Title: Felis catus PKM Pyruvate kinase PKM

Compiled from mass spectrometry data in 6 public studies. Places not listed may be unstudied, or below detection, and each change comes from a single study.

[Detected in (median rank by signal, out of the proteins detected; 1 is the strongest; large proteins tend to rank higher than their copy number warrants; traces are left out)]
brain; rank 16 of 1300 (1 study)
skeletal muscle; rank 34 of 2100 (1 study)
renal medulla; rank 42 of 2400 (1 study)
renal cortex; rank 61 of 2600 (1 study)
oocytes; rank 74 of 3200 (1 study)
heart; rank 36 of 530 (1 study)
blood serum; rank 210 of 1600 (1 study)
connective tissue; rank 1000 of 1800 (1 study)